## Saccharomyces cerevisiae Genetic interactor of prohibitins 3, mitochondrial (GEP3) [Q08622]

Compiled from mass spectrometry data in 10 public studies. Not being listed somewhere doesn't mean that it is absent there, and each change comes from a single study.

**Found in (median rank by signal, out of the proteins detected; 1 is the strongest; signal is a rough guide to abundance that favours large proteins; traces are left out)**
- cultured cells — no. 2600 of 4400 (5 studies, 860 to 2900)

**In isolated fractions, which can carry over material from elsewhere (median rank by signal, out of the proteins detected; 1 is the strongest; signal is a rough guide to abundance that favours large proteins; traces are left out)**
- cultured cells, mitochondria — no. 450 of 2000 (2 studies, 300 to 610)

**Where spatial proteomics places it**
- mitochondrion — yeast cells

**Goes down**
- nitrogen limitation (C/N 30) vs carbon limitation [Saccharomyces cerevisiae chemostat cultures at dilution rate 0.2 per hour]: 1.9-fold (n=2)
- nitrogen limitation (C/N 50) vs carbon limitation [Saccharomyces cerevisiae chemostat cultures at dilution rate 0.2 per hour]: 2.6-fold (n=2)

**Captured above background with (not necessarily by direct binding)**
- FLAG-tagged Jlp2 pull-down vs HA-tagged Jlp2 control [anti-FLAG pull-downs from Saccharomyces cerevisiae cells]: 59-fold (n=4)